Ces1c (Carboxylesterase 1C) in Rattus norvegicus

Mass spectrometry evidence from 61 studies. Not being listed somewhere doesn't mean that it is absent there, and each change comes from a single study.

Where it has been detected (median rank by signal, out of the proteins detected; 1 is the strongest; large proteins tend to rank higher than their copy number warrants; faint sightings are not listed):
* blood plasma: rank 20 of 230 (3 studies, 20 to 32)
* bronchoalveolar lavage fluid: rank 59 of 470 (1 study)
* urine: rank 170 of 1900 (1 study)
* cerebrospinal fluid: rank 120 of 730 (2 studies, 96 to 140)
* lung: rank 330 of 5100 (3 studies, 300 to 400)
* left atrium: rank 420 of 5600 (1 study)
* right atrium: rank 420 of 5700 (1 study)
* skin: rank 230 of 780 (1 study)
* heart left ventricle: rank 530 of 3300 (5 studies, 220 to 1300)
* left ventricle: rank 680 of 5400 (1 study)
* cochlea: rank 470 of 2000 (1 study)
* right ventricle: rank 610 of 3200 (2 studies, 590 to 630)
* blood: rank 410 of 1400 (1 study)
* heart: rank 610 of 2100 (12 studies, middle half 380 to 800)
* skeletal muscle: rank 730 of 2600 (2 studies, 550 to 900)
* testis: rank 790 of 3000 (4 studies, 490 to 1500)
* periodontal ligament: rank 370 of 600 (1 study)
* submandibular gland: rank 1100 of 4700 (1 study)
* ovary: rank 820 of 2300 (1 study)
* liver: rank 1100 of 3300 (12 studies, middle half 870 to 1300)
* neurointermediate lobe of pituitary: rank 1700 of 7400 (2 studies, 1200 to 2100)
* thymus: rank 1300 of 3800 (1 study)
* trigeminal ganglion: rank 1400 of 4800 (1 study)
* spleen: rank 1100 of 2600 (1 study)
* kidney: rank 1400 of 4000 (6 studies, 1000 to 2300)
* colon: rank 1100 of 1800 (1 study)
* heart primordium: rank 2200 of 7200 (1 study)
* muscle: rank 1000 of 1400 (1 study)
* primary hepatocytes: rank 1300 of 2200 (1 study)
* lateral septum: rank 1800 of 3800 (1 study)
* spinal cord: rank 2300 of 6000 (2 studies, 1800 to 2700)
* heart ventricle: rank 1400 of 2100 (1 study)
* prostate: rank 2000 of 3900 (1 study)
* brain: rank 1900 of 3200 (2 studies)
* primitive heart tube: rank 3200 of 7100 (1 study)
* medial prefrontal cortex: rank 2800 of 4500 (1 study)

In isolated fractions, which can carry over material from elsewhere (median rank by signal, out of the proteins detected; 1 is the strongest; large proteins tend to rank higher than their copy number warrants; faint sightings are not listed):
* blood plasma, depleted of abundant proteins: rank 64 of 2800 (2 studies, 32 to 95)
* urine, extracellular vesicles: rank 33 of 410 (1 study)
* primary hepatocytes, culture medium: rank 110 of 720 (1 study)
* liver, microsomes: rank 750 of 5400 (1 study)

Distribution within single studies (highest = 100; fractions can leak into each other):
* heart 100, lung 71, testis 58, skeletal muscle 46, down to brain 6
* lung 100, skeletal muscle 28, testis 16, kidney 16

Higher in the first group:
* MCAO with 14 days reperfusion vs sham [right cerebral cortex of adult rats]: 1.8-fold (n=4)
* 4 h after 13.5 min ischemia-reperfusion vs early time point, without preconditioning [left ventricular myocardium of adult male Sprague-Dawley rats]: 2.2-fold (n=8)
* Rbm20 knockout vs wild type [ventricular heart tissue of 3-week-old rats]: 5.3-fold (n=8)
* low-dose disulfiram vs control diet [liver of adult male Sprague-Dawley rats fed a standard diet]: 1.8-fold (n=8)
* high-dose disulfiram vs control diet [liver of adult male Sprague-Dawley rats fed a standard diet]: 1.7-fold (n=8)
* 6 h after oleic acid vs before treatment [lung tissue of rats]: 3.7-fold (n=3)
* cryoapplication spinal cord injury site vs intact (15 h) [spinal cord of adult Sprague-Dawley rats]: 7.4-fold (n=2)

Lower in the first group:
* bile acid diet (1% w/w, 10 days) vs control diet [colonic epithelial cells isolated from male Wistar Munich rats]: 2.4-fold (n=5)
* ZSF1 obese (HFpEF) vs ZSF1 lean [heart tissue of about 20-week-old ZSF1 rats fed a Purina diet]: 2.6-fold (n=3)
* pregnancy (day 18 of gestation) vs non-pregnant [liver of adult female Wistar rats]: 1.7-fold (n=7)

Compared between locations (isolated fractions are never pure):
* brain vs liver [Rattus norvegicus]: quantified only in liver (n=3)
* defect callus with scaffold vs contralateral bone, non-diabetic rats, 21 days [femoral bone tissue of rats]: 2.1-fold higher (n=4)
* kidney vs lung [Rattus norvegicus]: 3.1-fold lower (n=8, technical repeats)
* liver vs brain [Rattus norvegicus]: 6.7-fold higher (n=8, technical repeats)
* lung vs kidney [Rattus norvegicus]: 6-fold higher (n=4)
* skeletal muscle vs liver, both fresh frozen [Rattus norvegicus]: 1.7-fold lower (n=4)
* leg muscle vs kidney [Rattus norvegicus]: 2-fold higher (n=4)
* testis vs liver, both fresh frozen [Rattus norvegicus]: 2.4-fold higher (n=4)